# Myoc, Myocilin in Rattus norvegicus

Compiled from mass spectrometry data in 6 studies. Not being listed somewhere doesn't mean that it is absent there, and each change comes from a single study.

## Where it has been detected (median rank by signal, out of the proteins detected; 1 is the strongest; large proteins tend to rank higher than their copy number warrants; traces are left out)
  tendon [rank 20 of 220 (1 study)]
  cerebrospinal fluid [rank 180 of 730 (2 studies, 160 to 190)]
  spinal cord [rank 3500 of 7100 (1 study)]
  trigeminal ganglion [rank 3100 of 4800 (1 study)]
  frontal cortex [rank 4600 of 6700 (1 study)]